## Cyp1b1 – Cytochrome P450 1B1, Mus musculus

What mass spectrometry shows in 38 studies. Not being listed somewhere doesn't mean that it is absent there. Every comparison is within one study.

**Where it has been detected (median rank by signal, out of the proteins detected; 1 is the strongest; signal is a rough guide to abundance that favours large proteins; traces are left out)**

• lymph node fibroblastic reticular cells; #600 of 2800 (1 study)
• ovary; #990 of 6900 (2 studies, 730 to 1200)
• reprogrammed hepatocytes; #1200 of 3800 (1 study)
• granulosa cells; #1100 of 3200 (1 study)
• skin fibroblasts; #1700 of 5400 (1 study)
• 3T3-L1 adipocytes; #1600 of 3000 (1 study)
• MEF cells; #2300 of 5100 (1 study)
• LM3 cells; #2600 of 5800 (1 study)
• kidney tubules; #2800 of 6600 (1 study)
• nucleus pulposus; #2300 of 4300 (1 study)
• cortical astrocytes; #3300 of 6500 (1 study)
• visceral adipose tissue; #4300 of 8700 (1 study)
• embryonic fibroblasts; #4300 of 6700 (9 studies, middle half 3100 to 4800)
• spleen; #5000 of 8300 (5 studies, 2800 to 5500)
• gonadal white adipocytes; #5000 of 7600 (1 study)
• subcutaneous adipose tissue; #5500 of 8700 (1 study)
• dorsal root ganglion; #5800 of 8800 (2 studies, 5400 to 6300)

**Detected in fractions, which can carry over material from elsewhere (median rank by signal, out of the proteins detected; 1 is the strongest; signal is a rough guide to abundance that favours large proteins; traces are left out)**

• primary myoblasts, cytoplasm; #1000 of 3800 (1 study)

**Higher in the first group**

• Lactobacillus reuteri lysate vs untreated, day 8 of differentiation, in 3T3-L1 adipocytes differentiated in culture: 1.8× (n=4)
• high-fat diet vs normal chow diet, in aorta arch of adult male Ldlr-/- mice: 6.7× (n=5)
• angiotensin II infusion vs no angiotensin II, in control mice, in whole aorta of Srf-floxed mice treated with tamoxifen: 1.9× (n=6)
• urban PM0.2 (50 µg/ml, 24 h) vs vehicle, in primary adult astrocyte cultures from cortex of adult C57BL/6J mice: 5× (n=5)
• adenine-induced chronic kidney disease vs control diet, both vehicle-treated, in tibial bone marrow of adult male C57BL/6JCrl mice: 2× (n=5)
• Zbed6 knockout vs wild type, in C2C12 mouse myoblast cells: 2.8×
• adenine-induced chronic kidney disease vs control diet, both vehicle-treated, in tibial cortical bone of adult male C57BL/6JCrl mice with bone marrow removed: 2.3× (n=5)
• spared nerve injury vs sham, 7 days after surgery, in L3-5 dorsal root ganglia of 12-week-old male mice: 1.6× (n=6)
• spared nerve injury vs sham, 10 days after surgery, in L3-5 dorsal root ganglia of 4-week-old male mice: 1.6× (n=6)
• spared nerve injury vs sham, 10 days after surgery, in L3-5 dorsal root ganglia of 12-week-old female mice: 1.8× (n=6)
• spared nerve injury vs sham, 10 days after surgery, in L3-5 dorsal root ganglia of 12-week-old male mice: 2× (n=6); this study has 4 more such comparisons
• 8 weeks high-fat diet vs 8 weeks regular chow, in epididymal visceral white adipose tissue of mice: quantified only in HFD 8 wk (n=5)
• 4 weeks high-fat diet then 4 weeks chow vs 8 weeks regular chow, in epididymal visceral white adipose tissue of mice: quantified only in HFD then chow (n=5)
• smooth muscle-specific LRP1 knockout vs wild type, in superior mesenteric artery of 14-week-old mice: 1.9× (n=4)

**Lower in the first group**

• day 3 vs day 0 of reprogramming, CYLD-deficient, in mouse embryonic fibroblasts and early iPSC colonies during reprogramming with Yamanaka factors: 1.8× (n=3)
• osmotic stress (sucrose 450 mosm/L, 24 h) vs control medium, both Bpgm knockdown, in mouse embryonic fibroblast (MEF) cells: 7.6× (n=5)